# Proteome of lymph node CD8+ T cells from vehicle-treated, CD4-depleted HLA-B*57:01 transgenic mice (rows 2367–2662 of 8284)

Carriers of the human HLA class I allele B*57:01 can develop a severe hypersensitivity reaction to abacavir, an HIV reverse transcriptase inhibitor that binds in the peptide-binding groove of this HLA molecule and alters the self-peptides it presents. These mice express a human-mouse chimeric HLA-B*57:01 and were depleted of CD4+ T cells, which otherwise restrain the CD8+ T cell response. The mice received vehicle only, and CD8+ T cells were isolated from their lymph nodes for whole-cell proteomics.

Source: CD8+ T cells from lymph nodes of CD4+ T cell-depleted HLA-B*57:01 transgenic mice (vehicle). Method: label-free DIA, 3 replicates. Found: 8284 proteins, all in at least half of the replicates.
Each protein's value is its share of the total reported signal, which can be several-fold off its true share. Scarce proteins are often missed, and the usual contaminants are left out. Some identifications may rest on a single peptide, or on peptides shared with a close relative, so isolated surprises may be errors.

Symbol	Protein name	Amount (ppm)
Cnot3	CCR4-NOT transcription complex subunit 3	28
Tmem214	Transmembrane protein 214	28
Smndc1	Survival of motor neuron-related-splicing factor 30	28
Iba57	Iron-sulfur cluster assembly factor IBA57, mitochondrial	28
Tsc22d4	TSC22 domain family protein 4	28
Smpd4	Sphingomyelin phosphodiesterase 4	28
Taok3	Serine/threonine-protein kinase TAO3	28
Pnpt1	Polyribonucleotide nucleotidyltransferase 1, mitochondrial	28
Gstm1	Glutathione S-transferase Mu 1	28
Ppip5k2	Inositol hexakisphosphate and diphosphoinositol-pentakisphosphate kinase 2	28
Myd88	Myeloid differentiation primary response protein MyD88	28
Lig3	DNA ligase 3	28
Trappc6b	Trafficking protein particle complex subunit 6B	28
Gadd45gip1	Large ribosomal subunit protein mL64	28
Glg1	Golgi apparatus protein 1	28
Thoc2	THO complex subunit 2	28
Kdsr	3-ketodihydrosphingosine reductase	28
Polr2e	DNA-directed RNA polymerases I, II, and III subunit RPABC1	28
Mix23	Protein MIX23	28
Cdc26	Anaphase-promoting complex subunit CDC26	28
Art2b	T-cell ecto-ADP-ribosyltransferase 2	28
Emc2	ER membrane protein complex subunit 2	28
Cbr4	3-oxoacyl-[acyl-carrier-protein] reductase	28
Sp3	Transcription factor Sp3	28
Mrpl46	Large ribosomal subunit protein mL46	28
Ncaph	Condensin complex subunit 2	28
Umps	Uridine 5'-monophosphate synthase	28
Aco1	Cytoplasmic aconitate hydratase	28
Stx8	Syntaxin-8	28
Mta3	Metastasis-associated protein MTA3	27
Syne3	Nesprin-3	27
Ppp2r1b	Serine/threonine-protein phosphatase 2A 65 kDa regulatory subunit A beta isoform	27
Ppil2	RING-type E3 ubiquitin-protein ligase PPIL2	27
Ccdc102a	Coiled-coil domain-containing protein 102A	27
Rbm7	RNA-binding protein 7	27
Trappc2l	Trafficking protein particle complex subunit 2-like protein	27
Tasor	Protein TASOR	27
Snf8	Vacuolar-sorting protein SNF8	27
Hira	Protein HIRA	27
Nemp1	Nuclear envelope integral membrane protein 1	27
Ndrg3	Protein NDRG3	27
Hsdl1	Inactive hydroxysteroid dehydrogenase-like protein 1	27
Ppp6r3	Serine/threonine-protein phosphatase 6 regulatory subunit 3	27
Pom121	Nuclear envelope pore membrane protein POM 121	27
Endog	Endonuclease G, mitochondrial	27
Cenpv	Centromere protein V	27
Fn1	Fibronectin	27
Ripk1	Receptor-interacting serine/threonine-protein kinase 1	27
Cst7	Cystatin-F	27
Lgals3bp	Galectin-3-binding protein	27
Arl2	ADP-ribosylation factor-like protein 2	27
Echdc1	Ethylmalonyl-CoA decarboxylase	27
Tp53rkb	EKC/KEOPS complex subunit Tp53rkb	27
Ubxn7	UBX domain-containing protein 7	27
Myo9b	Unconventional myosin-IXb	27
Sdf2l1	Stromal cell-derived factor 2-like protein 1	27
Arpc1a	Actin-related protein 2/3 complex subunit 1A	27
Acat2	Acetyl-CoA acetyltransferase, cytosolic	27
Kat6a	Histone acetyltransferase KAT6A	27
Cpsf1	Cleavage and polyadenylation specificity factor subunit 1	27
Ly6c2	Lymphocyte antigen 6C2	27
Nploc4	Nuclear protein localization protein 4 homolog	27
Galnt7	N-acetylgalactosaminyltransferase 7	27
Huwe1	E3 ubiquitin-protein ligase HUWE1	27
Exoc3	Exocyst complex component 3	27
Tmem33	Transmembrane protein 33	27
Mre11	Double-strand break repair protein MRE11	27
Nelfb	Negative elongation factor B	27
Galt	Galactose-1-phosphate uridylyltransferase	27
Septin11	Septin-11	27
Cep250	Centrosome-associated protein CEP250	27
Eif4e2	Eukaryotic translation initiation factor 4E type 2	27
Lrrc7	Leucine-rich repeat-containing protein 7	27
Ylpm1	YLP motif-containing protein 1	27
Lrrc8c	Volume-regulated anion channel subunit LRRC8C	27
Triap1	TP53-regulated inhibitor of apoptosis 1	27
Fxr1	RNA-binding protein FXR1	27
Adam10	Disintegrin and metalloproteinase domain-containing protein 10	27
Rasa3	Ras GTPase-activating protein 3	27
Rxrb	Retinoic acid receptor RXR-beta	27
Smad3	Mothers against decapentaplegic homolog 3	27
Mrpl22	Large ribosomal subunit protein uL22m	27
Urb1	Nucleolar pre-ribosomal-associated protein 1	27
Thoc1	THO complex subunit 1	27
Mms19	MMS19 nucleotide excision repair protein homolog	27
H2bc9/H2bc4	Histone H2B type 1-H	27
Kif20a	Kinesin-like protein KIF20A	27
Dync1i2	Cytoplasmic dynein 1 intermediate chain 2	27
Gnl1	Guanine nucleotide-binding protein-like 1	27
Ppat	Amidophosphoribosyltransferase	27
Nr3c1	Glucocorticoid receptor	27
Cpne3	Copine-3	27
Gclm	Glutamate--cysteine ligase regulatory subunit	27
Ptpn11	Tyrosine-protein phosphatase non-receptor type 11	27
Xpc	DNA repair protein complementing XP-C cells homolog	27
Atp11b	Phospholipid-transporting ATPase IF	27
Kat7	Histone acetyltransferase KAT7	26
Ccdc47	PAT complex subunit CCDC47	26
Lyar	Cell growth-regulating nucleolar protein	26
Aacs	Acetoacetyl-CoA synthetase	26
Ubac2	Ubiquitin-associated domain-containing protein 2	26
Prrc1	Protein PRRC1	26
Coasy	Bifunctional coenzyme A synthase	26
Rpp38	Ribonuclease P protein subunit p38	26
Trappc9	Trafficking protein particle complex subunit 9	26
Actr10	Actin-related protein 10	26
Thap11	THAP domain-containing protein 11	26
Paxbp1	PAX3- and PAX7-binding protein 1	26
Phf6	PHD finger protein 6	26
Snap23	Synaptosomal-associated protein 23	26
Usp4	Ubiquitin carboxyl-terminal hydrolase 4	26
Ecsit	Evolutionarily conserved signaling intermediate in Toll pathway, mitochondrial	26
Acad8	Isobutyryl-CoA dehydrogenase, mitochondrial	26
Atox1	Copper transport protein ATOX1	26
Urod	Uroporphyrinogen decarboxylase	26
Magt1	Dolichyl-diphosphooligosaccharide--protein glycosyltransferase subunit MAGT1	26
Ddx24	ATP-dependent RNA helicase DDX24	26
Degs1	Sphingolipid delta(4)-desaturase DES1	26
Abraxas2	BRISC complex subunit Abraxas 2	26
Asf1a	Histone chaperone ASF1A	26
Ppp1r10	Serine/threonine-protein phosphatase 1 regulatory subunit 10	26
Sap30bp	SAP30-binding protein	26
Chkb	Choline/ethanolamine kinase	26
Znf512	Zinc finger protein 512	26
Rnf126	E3 ubiquitin-protein ligase RNF126	26
Btf3	Transcription factor BTF3	26
Pitpnm1	Membrane-associated phosphatidylinositol transfer protein 1	26
Uckl1	Uridine-cytidine kinase-like 1	26
Tor1b	Torsin-1B	26
Card19	Caspase recruitment domain-containing protein 19	26
Exosc3	Exosome complex component RRP40	26
Ints5	Integrator complex subunit 5	26
Fhl3	Four and a half LIM domains protein 3	26
Mphosph10	U3 small nucleolar ribonucleoprotein protein MPP10	26
Fundc2	FUN14 domain-containing protein 2	26
Pafah1b3	Platelet-activating factor acetylhydrolase IB subunit alpha1	26
Tmem97	Sigma intracellular receptor 2	26
Pafah1b2	Platelet-activating factor acetylhydrolase IB subunit alpha2	26
Icam2	Intercellular adhesion molecule 2	26
Cwf19l1	CWF19-like protein 1	26
Bud23	18S rRNA (guanine-N(7))-methyltransferase	26
Plcb2	1-phosphatidylinositol 4,5-bisphosphate phosphodiesterase beta-2	26
Armc6	Armadillo repeat-containing protein 6	26
Eif2b5	Translation initiation factor eIF2B subunit epsilon	26
Mavs	Mitochondrial antiviral-signaling protein	26
Rnaseh2c	Ribonuclease H2 subunit C	26
Phip	PH-interacting protein	26
Slc25a10	Mitochondrial dicarboxylate carrier	26
Usf2	Upstream stimulatory factor 2	26
Dhx29	ATP-dependent RNA helicase DHX29	26
Cwc27	Spliceosome-associated protein CWC27 homolog	26
Araf	Serine/threonine-protein kinase A-Raf	26
Nat2	Arylamine N-acetyltransferase 2	26
Tecpr1	Tectonin beta-propeller repeat-containing protein 1	25
Nup50	Nuclear pore complex protein Nup50	25
Nup43	Nucleoporin Nup43	25
Gtf2h2	General transcription factor IIH subunit 2	25
Stap1	Signal-transducing adaptor protein 1	25
Zdhhc6	Palmitoyltransferase ZDHHC6	25
Lrrc59	Leucine-rich repeat-containing protein 59	25
Pias1	E3 SUMO-protein ligase PIAS1	25
Ggps1	Geranylgeranyl pyrophosphate synthase	25
Clasp2	CLIP-associating protein 2	25
Stxbp2	Syntaxin-binding protein 2	25
Fau	Ubiquitin-like FUBI-ribosomal protein eS30 fusion protein	25
Tbc1d10a	TBC1 domain family member 10A	25
Sec23a	Protein transport protein Sec23A	25
Nsa2	Ribosome biogenesis protein NSA2 homolog	25
Q80X32	UPF0461 protein C5orf24 homolog	25
Psmb9	Proteasome subunit beta type-9	25
Sytl1	Synaptotagmin-like protein 1	25
Fam210a	Protein FAM210A	25
Ptpn12	Tyrosine-protein phosphatase non-receptor type 12	25
Bag6	Large proline-rich protein BAG6	25
Ppp1r14b	Protein phosphatase 1 regulatory subunit 14B	25
Uchl5	Ubiquitin carboxyl-terminal hydrolase isozyme L5	25
Mrps30	Large ribosomal subunit protein mL65	25
Lrch1	Leucine-rich repeat and calponin homology domain-containing protein 1	25
Selenof	Selenoprotein F	25
Prp4k	Serine/threonine-protein kinase PRP4 homolog	25
Arap1	Arf-GAP with Rho-GAP domain, ANK repeat and PH domain-containing protein 1	25
Osbpl8	Oxysterol-binding protein-related protein 8	25
Mtmr3	Phosphatidylinositol-3,5-bisphosphate 3-phosphatase MTMR3	25
Ube2b	Ubiquitin-conjugating enzyme E2 B	25
Guk1	Guanylate kinase	25
Slc30a7	Zinc transporter 7	25
Mettl14	N(6)-adenosine-methyltransferase non-catalytic subunit METTL14	25
Cep43	Centrosomal protein 43	25
Rrs1	Ribosome biogenesis regulatory protein homolog	25
Pdk1	[Pyruvate dehydrogenase (acetyl-transferring)] kinase isozyme 1, mitochondrial	25
Gorasp2	Golgi reassembly-stacking protein 2	25
Rbm15	RNA-binding protein 15	25
Vill	Villin-like protein	25
Atrx	Transcriptional regulator ATRX	25
Dok2	Docking protein 2	25
Smap2	Stromal membrane-associated protein 2	25
Atm	Serine-protein kinase ATM	25
Znf260	Zinc finger protein 260	25
Riok3	Serine/threonine-protein kinase RIO3	25
Abca3	Phospholipid-transporting ATPase ABCA3	25
Znf865	Zinc finger protein 865	25
Zranb2	Zinc finger Ran-binding domain-containing protein 2	25
Cxxc1	CXXC-type zinc finger protein 1	25
Mlec	Malectin	25
Otulin	Ubiquitin thioesterase otulin	25
Mki67	Proliferation marker protein Ki-67	25
Dnajc10	DnaJ homolog subfamily C member 10	25
Itpr2	Inositol 1,4,5-trisphosphate-gated calcium channel ITPR2	25
Mrps7	Small ribosomal subunit protein uS7m	25
Arl6ip6	ADP-ribosylation factor-like protein 6-interacting protein 6	25
Pwwp3a	PWWP domain-containing DNA repair factor 3A	25
Top2a	DNA topoisomerase 2-alpha	25
Stx6	Syntaxin-6	25
Pold3	DNA polymerase delta subunit 3	25
Slc25a22	Mitochondrial glutamate carrier 1	25
Pde3b	cGMP-inhibited 3',5'-cyclic phosphodiesterase 3B	25
Ppp2r5e	Serine/threonine-protein phosphatase 2A 56 kDa regulatory subunit epsilon isoform	25
Nrdc	Nardilysin	25
Ppp5c	Serine/threonine-protein phosphatase 5	25
Ythdf2	YTH domain-containing family protein 2	25
Agap2	Arf-GAP with GTPase, ANK repeat and PH domain-containing protein 2	25
Dazap1	DAZ-associated protein 1	24
Rab2a	Ras-related protein Rab-2A	24
Isy1	Pre-mRNA-splicing factor ISY1 homolog	24
Cnot6l	CCR4-NOT transcription complex subunit 6-like	24
Msi2	RNA-binding protein Musashi homolog 2	24
Polr1e	DNA-directed RNA polymerase I subunit RPA49	24
Grhpr	Glyoxylate reductase/hydroxypyruvate reductase	24
Brk1	Protein BRICK1	24
Utp14a	U3 small nucleolar RNA-associated protein 14 homolog A	24
Limk2	LIM domain kinase 2	24
Strip1	Striatin-interacting protein 1	24
Pggt1b	Geranylgeranyl transferase type-1 subunit beta	24
Hspa4l	Heat shock 70 kDa protein 4L	24
Carmil2	Capping protein, Arp2/3 and myosin-I linker protein 2	24
Bcl2	Apoptosis regulator Bcl-2	24
Sema4d	Semaphorin-4D	24
Nt5c2	Cytosolic purine 5'-nucleotidase	24
Slc25a1	Tricarboxylate transport protein, mitochondrial	24
Trip4	Activating signal cointegrator 1	24
Synj1	Synaptojanin-1	24
Scarb2	Lysosome membrane protein 2	24
Casp1	Caspase-1	24
Ppp1r11	E3 ubiquitin-protein ligase PPP1R11	24
Emc8	ER membrane protein complex subunit 8	24
Abraxas1	BRCA1-A complex subunit Abraxas 1	24
Srbd1	S1 RNA-binding domain-containing protein 1	24
Ptpn22	Tyrosine-protein phosphatase non-receptor type 22	24
Rfx1	MHC class II regulatory factor RFX1	24
Lig1	DNA ligase 1	24
Tssc4	U5 small nuclear ribonucleoprotein TSSC4	24
Sars2	Serine--tRNA ligase, mitochondrial	24
Plcg1	1-phosphatidylinositol 4,5-bisphosphate phosphodiesterase gamma-1	24
Pnpo	Pyridoxine-5'-phosphate oxidase	24
Actn3	Alpha-actinin-3	24
Ppox	Protoporphyrinogen oxidase	24
Ciao2b	Cytosolic iron-sulfur assembly component 2B	24
Cluh	Clustered mitochondria protein homolog	24
Rnf20	E3 ubiquitin-protein ligase BRE1A	24
Necap2	Adaptin ear-binding coat-associated protein 2	24
Prkar2a	cAMP-dependent protein kinase type II-alpha regulatory subunit	24
Ankfy1	Rabankyrin-5	24
Hat1	Histone acetyltransferase type B catalytic subunit	24
Dnttip1	Deoxynucleotidyltransferase terminal-interacting protein 1	24
Rab1a	Ras-related protein Rab-1A	24
Suox	Sulfite oxidase, mitochondrial	24
Lemd3	Inner nuclear membrane protein Man1	24
Eps15l1	Epidermal growth factor receptor substrate 15-like 1	24
Prkcd	Protein kinase C delta type	24
Gimap3	GTPase IMAP family member 3	24
Pmpcb	Mitochondrial-processing peptidase subunit beta	24
Lyrm4	LYR motif-containing protein 4	24
Irgq	Immunity-related GTPase family Q protein	24
Mettl3	N(6)-adenosine-methyltransferase catalytic subunit METTL3	24
Ddx10	Probable ATP-dependent RNA helicase DDX10	24
Ago1	Protein argonaute-1	24
Cyld	Ubiquitin carboxyl-terminal hydrolase CYLD	24
Rpl22l1	Ribosomal protein eL22-like 1	24
Tmlhe	Trimethyllysine dioxygenase, mitochondrial	24
Ppm1b	Protein phosphatase 1B	24
Ahsa2	Activator of 90 kDa heat shock protein ATPase homolog 2	24
Rhot1	Mitochondrial Rho GTPase 1	24
Dglucy	D-glutamate cyclase, mitochondrial	24
Mrpl43	Large ribosomal subunit protein mL43	24
Mrps35	Small ribosomal subunit protein mS35	24
Abhd16a	Phosphatidylserine lipase ABHD16A	24
Acap2	Arf-GAP with coiled-coil, ANK repeat and PH domain-containing protein 2	24
Pus1	Pseudouridylate synthase 1 homolog	24
Rfc5	Replication factor C subunit 5	24
Phc3	Polyhomeotic-like protein 3	24
Cyria	CYFIP-related Rac1 interactor A	24
Ankrd13a	Ankyrin repeat domain-containing protein 13A	24
Apaf1	Apoptotic protease-activating factor 1	23
Nek7	Serine/threonine-protein kinase Nek7	23
Nelfcd	Negative elongation factor D	23
Atp6v0d1	V-type proton ATPase subunit d 1	23